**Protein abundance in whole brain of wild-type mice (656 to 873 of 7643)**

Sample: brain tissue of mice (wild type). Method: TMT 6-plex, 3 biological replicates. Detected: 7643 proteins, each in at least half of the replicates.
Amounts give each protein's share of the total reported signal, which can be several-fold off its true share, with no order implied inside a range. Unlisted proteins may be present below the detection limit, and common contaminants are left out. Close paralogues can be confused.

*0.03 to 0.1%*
Acad9 – Complex I assembly factor ACAD9, mitochondrial
aco1 – Cytoplasmic aconitase
Agk – Acylglycerol kinase, mitochondrial
Akap12 – A kinase (PRKA) anchor protein (Gravin) 12
Arfgap1 – ADP-ribosylation factor GTPase-activating protein 1
Atp5me – ATP synthase F(0) complex subunit e, mitochondrial
Bcas1 – Breast carcinoma-amplified sequence 1 homolog
Cab39 – Calcium-binding protein 39
Cdc37 – Hsp90 co-chaperone Cdc37
Cntnap2 – Contactin-associated protein-like 2
Coro1a – Coronin
Coro2b – Coronin-2B
Csde1 – Putative uncharacterized protein
Cyb5r3 – NADH-cytochrome b5 reductase 3
Cyrib – CYFIP-related Rac1 interactor B
Dnaja2 – Putative uncharacterized protein
Eps15l1 – Epidermal growth factor receptor substrate 15-like 1
Erc1 – ELKS/Rab6-interacting/CAST family member 1
Etfa – Electron transfer flavoprotein subunit alpha, mitochondrial
Fkbp4 – Peptidyl-prolyl cis-trans isomerase FKBP4
Gad1 – Glutamate decarboxylase
Gpd1 – Glycerol-3-phosphate dehydrogenase [NAD(+)], cytoplasmic
Gpr158 – Metabotropic glycine receptor
Hars – Histidine--tRNA ligase, cytoplasmic
Hip1r – MKIAA0655 protein
Hnrnpul2 – Heterogeneous nuclear ribonucleoprotein U-like protein 2
Hspg2 – Basement membrane-specific heparan sulfate proteoglycan core protein
Idh3g – Isocitrate dehydrogenase 3 (NAD+), gamma
Klc2 – Kinesin light chain 2
mKIAA0743 – MKIAA0743 protein
Nudc – Nuclear migration protein nudC
Ogt – UDP-N-acetylglucosamine--peptide N-acetylglucosaminyltransferase 110 kDa subunit
Omg – Oligodendrocyte myelin glycoprotein
Pa2g4 – Proliferation-associated 2G4
Paics – Bifunctional phosphoribosylaminoimidazole carboxylase/phosphoribosylaminoimidazole succinocarboxamide synthetase
Pals2 – Protein PALS2
Pde1b – Dual specificity calcium/calmodulin-dependent 3',5'-cyclic nucleotide phosphodiesterase 1B
Pea15 – Astrocytic phosphoprotein PEA-15
Pgd – 6-phosphogluconate dehydrogenase, decarboxylating
Pip5k1c – Phosphatidylinositol 4-phosphate 5-kinase type-1 gamma
Ppa1 – Pyp protein
Ppp1cc – Serine/threonine-protein phosphatase PP1-gamma catalytic subunit
Ppp1r12a – Protein phosphatase 1 regulatory subunit 12A
Ppp5c – Serine/threonine-protein phosphatase 5
Prep – Putative uncharacterized protein
Prkar2b – cAMP-dependent protein kinase type II-beta regulatory subunit
Psma3 – Proteasome subunit alpha type
Rab35 – Ras-related protein Rab-35
Rack1 – Small ribosomal subunit protein RACK1
Rapgef2 – Rap guanine nucleotide exchange factor 2
Rdx – Putative uncharacterized protein
Rpl5 – Large ribosomal subunit protein uL18
Rps6 – 40S ribosomal protein S6
Rps9 – Small ribosomal subunit protein uS4
Sacm1l – Phosphatidylinositol-3-phosphatase SAC1
Septin9 – Septin-9
Serpinb1a – Leukocyte elastase inhibitor A
Sfxn5 – Sideroflexin-5
Slc4a10 – Sodium-driven chloride bicarbonate exchanger
Slc8a1 – Sodium/calcium exchanger 1
Smarcc2 – SWI/SNF complex subunit SMARCC2
Smc3 – Structural maintenance of chromosomes protein
Ube2o – (E3-independent) E2 ubiquitin-conjugating enzyme UBE2O
Vars – Valyl-tRNA synthetase 2, isoform CRA_b
Vat1l – Synaptic vesicle membrane protein VAT-1 homolog-like
Wars1 – Tryptophan--tRNA ligase, cytoplasmic
Xpo1 – Exportin-1
Ywhab – 14-3-3 protein beta/alpha

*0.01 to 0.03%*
Ablim1 – Actin-binding LIM protein 1
Acaca – Acetyl-CoA carboxylase 1
Acadvl – Very long-chain specific acyl-CoA dehydrogenase, mitochondrial
Acin1 – MKIAA0670 protein
Acsl1 – Long-chain-fatty-acid--CoA ligase 1
Adh5 – Alcohol dehydrogenase 5 (Class III), chi polypeptide
Ak3 – GTP:AMP phosphotransferase AK3, mitochondrial
Anxa2 – Annexin A2
Anxa7 – Annexin A7
Ap1m1 – AP-1 complex subunit mu-1
Apoe – Apolipoprotein E, isoform CRA_h
Arfgef1 – Brefeldin A-inhibited guanine nucleotide-exchange protein 1
Arhgap1 – Rho GTPase-activating protein 1
Arhgap5 – Rho GTPase-activating protein 5
Arl8a – ADP-ribosylation factor-like protein 8A
Arpc1a – Actin-related protein 2/3 complex subunit 1A
Arpc3 – Actin-related protein 2/3 complex subunit 3
Asrgl1 – Isoaspartyl peptidase/L-asparaginase
Atic – Bifunctional purine biosynthesis protein ATIC
Atp6v0c – Atp6v0c protein
Atp6v1g2 – ATPase, H+ transporting, lysosomal V1 subunit G2, isoform CRA_a
C3 – Complement C3
Cacna2d2 – Voltage-dependent calcium channel subunit alpha-2/delta-2
Camsap2 – Camsap1l1 protein
Ccar2 – Cell cycle and apoptosis regulator protein 2
Ccdc88a – Girdin
Cdc42 – Cell division control protein 42 homolog
Ckap4 – Cytoskeleton-associated protein 4
Cmpk1 – UMP-CMP kinase
Cnot1 – CCR4-NOT transcription complex subunit 1
Cntn2 – Contactin-2
Copb1 – Coatomer subunit beta
Copb2 – Coatomer subunit beta'
Cops2 – Putative uncharacterized protein
Cox6c – Cytochrome c oxidase subunit 6C
Cplx1 – Complexin-1
Ctsd – Putative uncharacterized protein
Cul1 – Cullin-1
Cul4b – Cullin-4B
Cyc1 – Cytochrome c1, heme protein, mitochondrial
Dbi – Acyl-CoA-binding protein
Ddx17 – DEAD (Asp-Glu-Ala-Asp) box polypeptide 17, isoform CRA_a
Dhx15 – Putative uncharacterized protein
Dip2b – Disco-interacting protein 2 homolog B
Dlgap3 – Disks large-associated protein 3
Dync1i2 – Cytoplasmic dynein 1 intermediate chain 2
Eef1b – Elongation factor 1-beta
Ehd1 – EH-domain containing 1
Eif3c – Eukaryotic translation initiation factor 3 subunit C
Eif4a2 – Eukaryotic initiation factor 4A-II
Eif4g1 – Eukaryotic translation initiation factor 4 gamma 1
Erlin2 – Erlin-2
Etfb – Electron transfer flavoprotein subunit beta
Etl4 – Sickle tail protein
Farp1 – FERM, ARHGEF and pleckstrin domain-containing protein 1
Farsb – Phenylalanine--tRNA ligase beta subunit
Ganab – Neutral alpha-glucosidase AB
Gdap1 – Ganglioside-induced differentiation-associated protein 1
Glo1 – Lactoylglutathione lyase
Glod4 – Glyoxalase domain-containing protein 4
Gmps – Guanine monphosphate synthetase
Gnb5 – Guanine nucleotide-binding protein subunit beta-5
Golgb1 – Golgb1 protein
Gspt1 – Eukaryotic peptide chain release factor GTP-binding subunit ERF3A
Gucy1b1 – Guanylate cyclase soluble subunit beta-1
Hapln1 – Hyaluronan and proteoglycan link protein 1
Hdgf – Hepatoma-derived growth factor
Hgs – Hepatocyte growth factor-regulated tyrosine kinase substrate
Homer3 – Homer protein homolog 3
Hp1bp3 – Heterochromatin protein 1-binding protein 3
Hprt1 – Hypoxanthine-guanine phosphoribosyltransferase
Hsd17b4 – Peroxisomal multifunctional enzyme type 2
Iars1 – Isoleucine--tRNA ligase, cytoplasmic
Inpp5a – Protein Inpp5a
Iqsec2 – IQ motif and SEC7 domain-containing protein 2
Kars – Lysine--tRNA ligase
Kif2a – Kinesin-like protein KIF2A
Lama2 – Laminin subunit alpha-2
Lrrc7 – Leucine-rich repeat-containing protein 7
Maoa – Putative uncharacterized protein
Mia3 – Transport and Golgi organization protein 1 homolog
Mycbp2 – E3 ubiquitin-protein ligase MYCBP2
Napa – Alpha-soluble NSF attachment protein
Ncan – Neurocan core protein
Ndufa5 – NADH dehydrogenase [ubiquinone] 1 alpha subcomplex subunit 5
Nipsnap1 – Protein NipSnap homolog 1
Nos1 – Nitric oxide synthase, brain
Nrcam – Neuronal cell adhesion molecule
Nt5dc3 – 5'-nucleotidase domain-containing protein 3
Pacs1 – Phosphofurin acidic cluster sorting protein 1
Pcbp1 – Poly(rC)-binding protein 1
Pccb – Propionyl-CoA carboxylase beta chain, mitochondrial
Pcdh1 – Protein Pcdh1
Pdia4 – Protein disulfide-isomerase A4
Pdxk – Pyridoxal kinase
Phf24 – PHD finger protein 24
Por – NADPH--cytochrome P450 reductase
Ppfia2 – MKIAA4112 protein
Ppp2cb – Serine/threonine-protein phosphatase 2A catalytic subunit beta isoform
Ppp2r5d – Protein Ppp2r5d
Prkar1a – Putative uncharacterized protein
Psma4 – Proteasome subunit alpha type-4
Psmc4 – 26S proteasome regulatory subunit 6B
Psmc5 – 26S proteasome regulatory subunit 8
Psmc6 – Proteasome (Prosome, macropain) 26S subunit, ATPase, 6
Psmd11 – 26S proteasome non-ATPase regulatory subunit 11
Psmd12 – 26S proteasome non-ATPase regulatory subunit 12
Psmd6 – 26S proteasome non-ATPase regulatory subunit 6
Ptpn11 – Tyrosine-protein phosphatase non-receptor type 11
Rab1b – Ras-related protein Rab-1B
Rab3b – RAB3B, member RAS oncogene family, isoform CRA_a
Rab5b – small monomeric GTPase
Rap2b – Ras-related protein Rap-2b
Rapgef4 – Rap guanine nucleotide exchange factor 4
Rars1 – Arginine--tRNA ligase, cytoplasmic
Rhoa – Putative uncharacterized protein
Rpl13 – Large ribosomal subunit protein eL13
Rpl17 – Rpl17 protein
Rpl6 – Large ribosomal subunit protein eL6
Rpl7 – Large ribosomal subunit protein uL30
Rps6ka1 – Rps6ka1 protein
Sacs – Sacsin
Safb – Scaffold attachment factor B1
Samm50 – Sorting and assembly machinery component 50 homolog
Scn2b – Sodium channel regulatory subunit beta-2
Septin11 – Septin-11
Septin4 – Septin-4
Sf3b3 – Splicing factor 3b, subunit 3
Slc6a1 – Sodium- and chloride-dependent GABA transporter 1
Snap47 – Synaptosomal-associated protein 47
Sorbs2 – Sorbin and SH3 domain-containing protein 2
Src – Proto-oncogene tyrosine-protein kinase Src
Srgap2 – SLIT-ROBO Rho GTPase-activating protein 2
Srsf1 – Serine/arginine-rich-splicing factor 1
Stxbp5 – Syntaxin-binding protein 5
Sub1 – Activated RNA polymerase II transcriptional coactivator p15
Synpo – Synaptopodin
Tceal5 – Transcription elongation factor A protein-like 5
Thrap3 – Thyroid hormone receptor-associated protein 3
Tjp1 – Tight junction protein ZO-1
Top1 – DNA topoisomerase 1
Tppp3 – Tubulin polymerization-promoting protein family member 3
Uggt1 – UDP-glucose:glycoprotein glucosyltransferase 1
Upf1 – Regulator of nonsense transcripts 1
Usp14 – Ubiquitin carboxyl-terminal hydrolase 14
Usp7 – Ubiquitin carboxyl-terminal hydrolase
Vamp1 – Putative uncharacterized protein
Vat1 – Putative uncharacterized protein
Vps26b – Vacuolar protein sorting-associated protein 26B
Vwa8 – von Willebrand factor A domain-containing protein 8